**Candida albicans MAE1 (Malate dehydrogenase (Oxaloacetate-decarboxylating))**

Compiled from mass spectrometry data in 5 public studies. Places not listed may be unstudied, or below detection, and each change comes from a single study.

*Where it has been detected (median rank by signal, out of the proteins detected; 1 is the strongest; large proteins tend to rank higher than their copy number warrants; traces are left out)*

  cultured cells | rank 1500 of 3600 (3 studies, 710 to 2000)
  bone marrow-derived macrophages (Mus musculus with Candida albicans) | rank 2600 of 9300 (1 study)

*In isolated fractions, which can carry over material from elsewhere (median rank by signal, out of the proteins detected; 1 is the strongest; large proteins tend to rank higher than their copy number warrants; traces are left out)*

  cultured cells, mitochondria | rank 370 of 2000 (1 study)